== Felis catus STIP1 (Stress-induced-phosphoprotein 1) ==

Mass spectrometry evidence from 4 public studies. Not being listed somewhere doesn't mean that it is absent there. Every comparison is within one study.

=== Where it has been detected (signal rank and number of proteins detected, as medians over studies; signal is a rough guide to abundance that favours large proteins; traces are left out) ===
renal cortex  rank 170 of 2600 (1 study)
renal medulla  rank 170 of 2400 (1 study)
oocytes  rank 210 of 3200 (1 study)
brain  rank 540 of 1300 (1 study)
skeletal muscle  rank 870 of 2100 (1 study)
connective tissue  rank 1300 of 1800 (1 study)